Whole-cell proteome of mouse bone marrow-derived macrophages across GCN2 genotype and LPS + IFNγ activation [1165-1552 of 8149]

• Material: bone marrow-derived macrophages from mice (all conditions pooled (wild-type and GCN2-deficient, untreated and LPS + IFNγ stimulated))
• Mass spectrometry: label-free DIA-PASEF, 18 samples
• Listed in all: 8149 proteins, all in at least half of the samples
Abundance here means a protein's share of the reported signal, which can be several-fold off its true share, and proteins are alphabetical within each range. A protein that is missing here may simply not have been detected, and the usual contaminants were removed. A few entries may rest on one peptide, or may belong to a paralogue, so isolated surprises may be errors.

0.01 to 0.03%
• Abcf1
• Abhd14b
• Abi1
• Abr
• Acaa2
• Acads
• Acat1
• Aco1
• Acox3
• Acsl4
• Actl6a
• Adprh
• Aga
• Aip
• Ak3
• Akr1b8
• Aldh3a2
• Ap1b1
• Ap1g1
• Ap2s1
• Ap3m1
• Apeh
• Api5
• Apmap
• Apobr
• Arhgap22
• Arhgap30
• Arhgap45
• Arl1
• Arl6ip1
• Arrb1
• Arrb2
• Ass1
• Atg3
• Atp2b1
• Atp5f1e
• Atp5if1
• Atp6v1g1
• Atxn2
• Atxn2l
• Basp1
• Bcat2
• Bin1
• Bola2
• Bst2
• Bzw1
• C1qbp
• Cab39
• Cad
• Calcrl
• Camk1d
• Camk2g
• Capn1
• Cast
• Cbfb
• Cbr3
• Ccdc22
• Ccdc93
• Cd180
• Cd200r1
• Cd53
• Cdc5l
• Cdv3
• Chchd3
• Cimap2
• Cisd2
• Cln5
• Clptm1
• Cnih4
• Col1a1
• Commd10
• Comt
• Cope
• Copg2
• Cpne1
• Cpsf6
• Crip1
• Crkl
• Cryl1
• Ctsc
• Cxcl10
• Cyc1
• Dbnl
• Dcps
• Dctn3
• Ddi2
• Ddit4l
• Ddost
• Ddx39b
• Ddx3y
• Decr1
• Dennd10
• Dglucy
• Diablo
• Dnaja1
• Dock11
• Dock8
• Dop1b
• Dpysl3
• Drg1
• Dusp3
• Dynll1
• Edc4
• Eef1a2
• Eif1b
• Eif3d
• Eif3h
• Eif3i
• Eif4a3
• Eif4b
• Eif4g1
• Eif4g2
• Eif5
• Eif6
• Elmo2
• Eloc
• Endod1
• Eral1
• Ero1a
• Erp44
• Evl
• Ezr
• Fabp7
• Farsb
• Fdps
• Galnt4
• Galnt7
• Gamt
• Gatd1
• Gbp2
• Gbp9
• Gclc
• Gda
• Gfus
• Ggh
• Glb1
• Glod4
• Glrx5
• Gmds
• Gmps
• Gnas
• Gpd2
• Gpx1
• Grk2
• Gsk3b
• Gvin1
• Gyg1
• Hcfc1
• Hectd1
• Hip1
• Hm13
• Hnrnpdl
• Hpgds
• Hsd17b10
• Htatip2
• Idi1
• Ifi35
• Ifih1
• Ifit2
• Il1b
• Il1rn
• Ilk
• Inppl1
• Itgal
• Itpr1
• Kars1
• Kif5b
• Krit1
• Lap3
• Lars1
• Lgals9
• Lig1
• Lrrc25
• Lrrc47
• Lypla1
• Map1lc3b
• Map2k1
• Matr3
• Mcm2
• Mcm6
• Mia2
• Mob4
• Mogs
• Mon1a
• Mrc1
• Mroh1
• Mrpl12
• Mta2
• Mtap
• Mtarc2
• Mtrex
• Myof
• Naa15
• Napg
• Ndufa13
• Ndufb10
• Ndufs1
• Ndufs8
• Necap2
• Nmral1
• Nolc1
• Nomo1
• Npl
• Nploc4
• Nrdc
• Nsfl1c
• Nt5c
• Nt5c2
• Nucb1
• Nucb2
• Nudt21
• Nup37
• Oard1
• P4ha1
• Pafah1b1
• Pak1
• Parp14
• Pbdc1
• Pccb
• Pcmt1
• Pcyt1a
• Pdcd10
• Pdcd5
• Pdcd6
• Pdxdc1
• Pfas
• Pfdn1
• Pgp
• Pik3ap1
• Pik3cg
• Pla2g15
• Pls3
• Pmm1
• Pmm2
• Pnpt1
• Pon3
• Ppp1r12a
• Ppp1r7
• Ppp2cb
• Ppp2r1b
• Ppp2r2a
• Ppt1
• Prg2
• Prkcb
• Prmt1
• Prpf31
• Prpf8
• Psmb3
• Ptpn1
• Puf60
• Rab10
• Rab2a
• Rab32
• Rab33a
• Rab3d
• Ranbp2
• Rap1gds1
• Rap2c
• Rapgef2
• Rbm14
• Rbm8a
• Rbms1
• Rexo2
• Rftn1
• Rigi
• Rnf114
• Rpl32
• Rpl36a
• Rps27
• Rps6ka3
• Rraga
• Rragc
• Rras
• Rtcb
• RTRAF
• Rufy1
• Ruvbl1
• Samm50
• Sar1a
• Scarb2
• Scfd1
• Sdcbp
• Sec22b
• Sec23ip
• Sec24c
• Sec31a
• Sec61a1
• Sephs1
• Septin2
• Sf1
• Sf3b3
• Sh3bp1
• Sh3gl1
• Sh3kbp1
• Sipa1
• Skic8
• Slc16a3
• Slc25a10
• Slc25a13
• Slc25a22
• Slc2a1
• Slc3a2
• Slk
• Smc3
• Smchd1
• Sms
• Snrnp200
• Snrpa
• Snrpd2
• Snrpg
• Snx7
• Spata31f1b/Spata31f1c/Spata31f1d
• Spcs1
• Spcs2
• Spcs3
• Sptb
• Srp54
• Srprb
• Srrm2
• Srrt
• Srsf11
• Srsf6
• Ssr3
• Ssrp1
• Stambp
• Stat6
• Steap3
• Stk4
• Strap
• Sub1
• Sucla2
• Sumo1
• Sumo3
• Sun2
• Sypl1
• Tap1
• Tap2
• Tars1
• Tbc1d13
• Tbc1d9b
• Tbcb
• Tfg
• Tgtp2/Tgtp1
• Themis2
• Tma7
• Tmco1
• Tmem167a
• Tmem214
• Tmem33
• Tmod1
• Tnfaip8l2
• Tom1
• Tomm20
• Top2b
• Trafd1
• Trim14
• Trpv2
• Twf2
• Uba2
• Uba6
• Ubap2l
• Ubash3b
• Ubr4
• Uchl3
• Ufc1
• Ugt2b1
• Unc93b1
• Upf1
• Upf3b
• Uqcrc2
• Uso1
• Utp6
• Vars1
• Vcl
• Vma21
• Vma22
• Vps18
• Vps35l
• Vps52
• Vrk1
• Vta1
• Washc1
• Wbp2
• Wnk1
• Xiap
• Xpo7
• Ykt6
• Zbp1